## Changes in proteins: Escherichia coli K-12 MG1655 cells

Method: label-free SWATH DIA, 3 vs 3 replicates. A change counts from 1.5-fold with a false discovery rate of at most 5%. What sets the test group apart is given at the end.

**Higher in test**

| gene name | protein | fold change | q |
| --- | --- | --- | --- |
| pstS | Phosphate-binding protein PstS | 12x | 0.0004 |
| mgtA | Magnesium-transporting ATPase, P-type 1 | 11x | 2e-05 |
| rsd | Regulator of sigma D | 9.8x | 4e-05 |
| rnr | Ribonuclease R | 5.7x | 0.04 |
| yfcD | Uncharacterized Nudix hydrolase YfcD | 4x | 0.003 |
| dppA | Dipeptide-binding protein | 3.3x | 2e-05 |
| gstA | Glutathione S-transferase GstA | 3.3x | 7e-05 |
| ppsA | Phosphoenolpyruvate synthase | 3.3x | 1e-05 |
| acs | Acetyl-coenzyme A synthetase | 3.1x | 4e-05 |
| pstB | Phosphate import ATP-binding protein PstB | 2.9x | 6e-05 |
| crl | Sigma factor-binding protein Crl | 2.9x | 2e-05 |
| iraP | Anti-adapter protein IraP | 2.8x | 0.0001 |
| mglB | D-galactose/methyl-galactoside binding periplasmic protein MglB | 2.7x | 2e-05 |
| ilvB | Acetolactate synthase isozyme 1 large subunit | 2.7x | 0.0002 |
| hflD | High frequency lysogenization protein HflD | 2.6x | 7e-05 |
| cspD | Cold shock-like protein CspD | 2.5x | 0.0003 |
| potD | Spermidine/putrescine-binding periplasmic protein | 2.4x | 3e-05 |
| gabD | Succinate-semialdehyde dehydrogenase [NADP(+)] GabD | 2.4x | 0.003 |
| oppA | Periplasmic oligopeptide-binding protein OppA | 2.2x | 2e-05 |
| ybiS | Probable L,D-transpeptidase YbiS | 2.1x | 0.003 |
| ompT | Protease 7 | 2.1x | 0.0006 |
| yagU | Inner membrane protein YagU | 2.1x | 0.05 |
| iscR | HTH-type transcriptional regulator IscR | 2.1x | 6e-05 |
| glnH | Glutamine-binding periplasmic protein | 2.1x | 0.001 |
| pfkB | ATP-dependent 6-phosphofructokinase isozyme 2 | 2.1x | 0.002 |
| tpx | Thiol peroxidase | 2x | 5e-05 |
| phoU | Phosphate-specific transport system accessory protein PhoU | 2x | 0.0007 |
| proX | Glycine betaine/proline betaine-binding periplasmic protein | 2x | 7e-05 |
| tolB | Tol-Pal system protein TolB | 2x | 5e-05 |
| dkgB | Methylglyoxal reductase DkgB | 2x | 0.0006 |
| ilvE | Branched-chain-amino-acid aminotransferase | 2x | 0.0004 |
| fbp | Fructose-1,6-bisphosphatase class 1 | 2x | 4e-05 |
| artI | Putative ABC transporter arginine-binding protein 2 | 1.9x | 0.008 |
| icd | Isocitrate dehydrogenase [NADP] | 1.9x | 2e-05 |
| dld | Quinone-dependent D-lactate dehydrogenase | 1.9x | 0.0006 |
| minE | Cell division topological specificity factor | 1.9x | 0.0002 |
| ydhR | Putative monooxygenase YdhR | 1.8x | 0.002 |
| ghrA | Glyoxylate/hydroxypyruvate reductase A | 1.8x | 0.003 |
| rcnB | Nickel/cobalt homeostasis protein RcnB | 1.8x | 0.003 |
| nagE | PTS system N-acetylglucosamine-specific EIICBA component | 1.8x | 0.02 |
| corA | Magnesium transport protein CorA | 1.8x | 0.001 |
| glgC | Glucose-1-phosphate adenylyltransferase | 1.8x | 0.0007 |
| pth | Peptidyl-tRNA hydrolase | 1.8x | 0.0009 |
| rbsB | Ribose import binding protein RbsB | 1.8x | 7e-05 |
| dadA | D-amino acid dehydrogenase | 1.8x | 0.0004 |
| pyrC | Dihydroorotase | 1.7x | 0.0006 |
| rseB | Sigma-E factor regulatory protein RseB | 1.7x | 0.005 |
| ilvD | Dihydroxy-acid dehydratase | 1.7x | 0.004 |
| ydeN | Uncharacterized sulfatase YdeN | 1.7x | 0.007 |
| htpX | Protease HtpX | 1.7x | 0.001 |
| ylaC | Inner membrane protein YlaC | 1.7x | 0.0003 |
| eco | Ecotin | 1.7x | 0.002 |
| mtfA | Mlc titration factor A | 1.7x | 0.001 |
| yfgD | Uncharacterized protein YfgD | 1.7x | 0.009 |
| grxB | Glutaredoxin 2 | 1.7x | 0.05 |
| hscB | Co-chaperone protein HscB | 1.7x | 0.002 |
| uspG | Universal stress protein UP12 | 1.7x | 0.0003 |
| mdh | Malate dehydrogenase | 1.7x | 4e-05 |
| ygiW | Protein YgiW | 1.6x | 0.0004 |
| garR | 2-hydroxy-3-oxopropionate reductase | 1.6x | 0.008 |
| fkpA | FKBP-type peptidyl-prolyl cis-trans isomerase FkpA | 1.6x | 0.001 |
| yaeP | UPF0253 protein YaeP | 1.6x | 0.002 |
| minD | Septum site-determining protein MinD | 1.6x | 0.0006 |
| yoaB | RutC family protein YoaB | 1.6x | 0.0003 |
| hpf | Ribosome hibernation promoting factor | 1.6x | 0.02 |
| yncE | Uncharacterized protein YncE | 1.6x | 0.005 |
| yjeI | Uncharacterized protein YjeI | 1.6x | 0.002 |
| panC | Pantothenate synthetase | 1.6x | 0.0006 |
| thrC | Threonine synthase | 1.6x | 0.0007 |
| skp | Chaperone protein Skp | 1.6x | 0.002 |
| aldA | Lactaldehyde dehydrogenase | 1.6x | 5e-05 |
| serA | D-3-phosphoglycerate dehydrogenase | 1.6x | 0.005 |
| mlaC | Intermembrane phospholipid transport system binding protein MlaC | 1.6x | 0.008 |
| panB | 3-methyl-2-oxobutanoate hydroxymethyltransferase | 1.6x | 0.0004 |
| gnd | 6-phosphogluconate dehydrogenase, decarboxylating | 1.5x | 7e-05 |
| pepB | Peptidase B | 1.5x | 5e-05 |
| yeiP | Elongation factor P-like protein | 1.5x | 0.0002 |
| iscS | Cysteine desulfurase IscS | 1.5x | 9e-05 |
| adk | Adenylate kinase | 1.5x | 0.0002 |
| surA | Chaperone SurA | 1.5x | 0.0004 |
| fucO | Lactaldehyde reductase | 1.5x | 0.02 |
| malE | Maltose/maltodextrin-binding periplasmic protein | 1.5x | 6e-05 |

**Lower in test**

| gene name | name | fold change | q |
| --- | --- | --- | --- |
| rpmE | Large ribosomal subunit protein bL31 | 99x | 0.003 |
| narK | Nitrate/nitrite antiporter NarK | 14x | 0.0004 |
| yfcZ | UPF0381 protein YfcZ | 11x | 0.01 |
| purE | N5-carboxyaminoimidazole ribonucleotide mutase | 7.4x | 3e-05 |
| grcA | Autonomous glycyl radical cofactor | 7x | 2e-05 |
| srlD | Sorbitol-6-phosphate 2-dehydrogenase | 6.1x | 2e-05 |
| narH | Respiratory nitrate reductase 1 beta chain | 6.1x | 2e-05 |
| napA | Periplasmic nitrate reductase | 6.1x | 2e-05 |
| srlE | PTS system glucitol/sorbitol-specific EIIB component | 6x | 5e-05 |
| narJ | Nitrate reductase molybdenum cofactor assembly chaperone NarJ | 5.8x | 0.0004 |
| narG | Respiratory nitrate reductase 1 alpha chain | 5.5x | 1e-05 |
| glpC | Anaerobic glycerol-3-phosphate dehydrogenase subunit C | 5.5x | 0.0001 |
| fdnG | Formate dehydrogenase, nitrate-inducible, major subunit | 5.3x | 0.001 |
| glpB | Anaerobic glycerol-3-phosphate dehydrogenase subunit B | 5.2x | 0.001 |
| nirB | Nitrite reductase (NADH) large subunit | 5.1x | 0.0002 |
| tdcE | PFL-like enzyme TdcE | 4.4x | 0.005 |
| ansB | L-asparaginase 2 | 4.4x | 0.002 |
| lpxC | UDP-3-O-acyl-N-acetylglucosamine deacetylase | 3.5x | 0.03 |
| ygjR | Uncharacterized oxidoreductase YgjR | 3.5x | 0.04 |
| glpA | Anaerobic glycerol-3-phosphate dehydrogenase subunit A | 3.5x | 4e-05 |
| rihA | Pyrimidine-specific ribonucleoside hydrolase RihA | 3.3x | 0.002 |
| bioD2 | ATP-dependent dethiobiotin synthetase BioD 2 | 3.3x | 0.007 |
| srlB | PTS system glucitol/sorbitol-specific EIIA component | 3.3x | 0.0007 |
| pflB | Formate acetyltransferase 1 | 3.1x | 3e-05 |
| fecA | Fe(3+) dicitrate transport protein FecA | 3x | 0.0002 |
| hybC | Hydrogenase-2 large chain | 3x | 0.0004 |
| folP | Dihydropteroate synthase | 2.7x | 0.007 |
| cspA | Cold shock protein CspA | 2.6x | 2e-05 |
| nuoI | NADH-quinone oxidoreductase subunit I | 2.5x | 0.007 |
| truB | tRNA pseudouridine synthase B | 2.4x | 0.0003 |
| gadB | Glutamate decarboxylase beta | 2.4x | 2e-05 |
| elaB | Protein ElaB | 2.3x | 0.007 |
| frdA | Fumarate reductase flavoprotein subunit | 2.3x | 4e-05 |
| frdB | Fumarate reductase iron-sulfur subunit | 2.2x | 0.002 |
| rapA | RNA polymerase-associated protein RapA | 2.2x | 5e-05 |
| serS | Serine--tRNA ligase | 2.1x | 2e-05 |
| rihC | Non-specific ribonucleoside hydrolase RihC | 2.1x | 3e-05 |
| lysU | Lysine--tRNA ligase, heat inducible | 2.1x | 0.002 |
| mprA | Transcriptional repressor MprA | 2.1x | 0.0006 |
| glpQ | Glycerophosphodiester phosphodiesterase, periplasmic | 2.1x | 2e-05 |
| pepE | Peptidase E | 2.1x | 0.0004 |
| rnt | Ribonuclease T | 2x | 0.02 |
| dsdA | D-serine dehydratase | 2x | 0.04 |
| asnS | Asparagine--tRNA ligase | 2x | 2e-05 |
| yeaD | Putative glucose-6-phosphate 1-epimerase | 2x | 0.008 |
| lysS | Lysine--tRNA ligase | 2x | 0.0009 |
| cdd | Cytidine deaminase | 2x | 0.0005 |
| slp | Outer membrane protein Slp | 1.9x | 0.0007 |
| stpA | DNA-binding protein StpA | 1.9x | 5e-05 |
| hsdS | Type I restriction enzyme EcoKI specificity subunit | 1.9x | 0.005 |
| treC | Trehalose-6-phosphate hydrolase | 1.9x | 2e-05 |
| infC | Translation initiation factor IF-3 | 1.9x | 5e-05 |
| speA | Biosynthetic arginine decarboxylase | 1.9x | 0.0006 |
| ptsI | Phosphoenolpyruvate-protein phosphotransferase | 1.9x | 2e-05 |
| aceF | Dihydrolipoyllysine-residue acetyltransferase component of pyruvate dehydrogenase complex | 1.8x | 2e-05 |
| sdaB | L-serine dehydratase 2 | 1.8x | 2e-05 |
| ycaO | Ribosomal protein S12 methylthiotransferase accessory factor YcaO | 1.8x | 0.0002 |
| pykF | Pyruvate kinase I | 1.8x | 3e-05 |
| deaD | ATP-dependent RNA helicase DeaD | 1.8x | 4e-05 |
| metG | Methionine--tRNA ligase | 1.8x | 2e-05 |
| tnaA | Tryptophanase | 1.8x | 5e-05 |
| sthA | Soluble pyridine nucleotide transhydrogenase | 1.8x | 0.006 |
| yiaD | Probable lipoprotein YiaD | 1.8x | 0.007 |
| glpX | Fructose-1,6-bisphosphatase 1 class 2 | 1.7x | 0.01 |
| fabA | 3-hydroxydecanoyl-[acyl-carrier-protein] dehydratase | 1.7x | 0.0004 |
| katG | Catalase-peroxidase | 1.7x | 3e-05 |
| yfiF | Uncharacterized tRNA/rRNA methyltransferase YfiF | 1.7x | 0.005 |
| ubiE | Ubiquinone/menaquinone biosynthesis C-methyltransferase UbiE | 1.6x | 0.04 |
| pdxH | Pyridoxine/pyridoxamine 5'-phosphate oxidase | 1.6x | 0.0005 |
| purA | Adenylosuccinate synthetase | 1.6x | 4e-05 |
| moeA | Molybdopterin molybdenumtransferase | 1.6x | 0.02 |
| hchA | Protein/nucleic acid deglycase 1 | 1.6x | 0.0004 |
| acuI | Probable acrylyl-CoA reductase AcuI | 1.6x | 0.03 |
| nuoF | NADH-quinone oxidoreductase subunit F | 1.6x | 4e-05 |
| queE | 7-carboxy-7-deazaguanine synthase | 1.6x | 0.003 |
| treB | PTS system trehalose-specific EIIBC component | 1.6x | 0.0003 |
| nrdD | Anaerobic ribonucleoside-triphosphate reductase | 1.6x | 0.0002 |
| kbp | Potassium binding protein Kbp | 1.6x | 0.01 |
| gsk | Guanosine-inosine kinase | 1.6x | 0.04 |
| melA | Alpha-galactosidase | 1.6x | 0.003 |
| adhE | Bifunctional aldehyde-alcohol dehydrogenase AdhE | 1.6x | 5e-05 |
| dps | DNA protection during starvation protein | 1.6x | 5e-05 |
| aceB | Malate synthase A | 1.6x | 0.02 |
| nuoE | NADH-quinone oxidoreductase subunit E | 1.5x | 0.006 |
| ndh | Type II NADH:quinone oxidoreductase | 1.5x | 0.0003 |
| glnS | Glutamine--tRNA ligase | 1.5x | 0.0001 |
| gpmI | 2,3-bisphosphoglycerate-independent phosphoglycerate mutase | 1.5x | 0.001 |
| ybjX | Uncharacterized protein YbjX | 1.5x | 0.01 |
| yecJ | Uncharacterized protein YecJ | 1.5x | 0.02 |
| pheT | Phenylalanine--tRNA ligase beta subunit | 1.5x | 6e-05 |
| deoD | Purine nucleoside phosphorylase DeoD-type | 1.5x | 0.0004 |
| dhaM | PEP-dependent dihydroxyacetone kinase, phosphoryl donor subunit DhaM | 1.5x | 0.007 |

What differed: L31 deletion vs wild type. Ribosomal protein bL31, encoded by rpmE, sits at the interface between the large and small ribosomal subunits. It helps hold them together and supports efficient translation. Whole-cell proteomes of an rpmE deletion strain and its parental MG1655 strain were compared by label-free SWATH mass spectrometry.

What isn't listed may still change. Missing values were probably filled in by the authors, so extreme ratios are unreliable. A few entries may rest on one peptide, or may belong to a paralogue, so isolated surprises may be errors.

Anaerobic respiration proteins are lower in the mutant, including nitrate reductase (NarG, NarH, NarJ), periplasmic nitrate reductase NapA, formate dehydrogenase FdnG, nitrite reductase NirB and the anaerobic glycerol-3-phosphate dehydrogenase GlpA, GlpB and GlpC. Phosphate-starvation proteins (PstS, PstB, PhoU) and stationary-phase or ribosome-hibernation factors (Rsd, Crl, IraP, Hpf, CspD) are higher. Strains with ribosome defects often grow more slowly, so some of these shifts may reflect differences in growth phase or culture oxygenation rather than a direct effect of losing L31.